**protein disulfide-isomerase (XP_020922086) in Sus scrofa**

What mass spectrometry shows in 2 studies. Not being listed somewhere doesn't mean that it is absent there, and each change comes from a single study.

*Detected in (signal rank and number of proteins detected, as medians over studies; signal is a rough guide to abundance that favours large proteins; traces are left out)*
• liver; no. 21 of 1500 (1 study)
• adenohypophysis; no. 74 of 2600 (1 study)

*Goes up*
• adenohypophysis of 6-month-old pigs | GHR knockout vs wild type | 1.5-fold (n=4)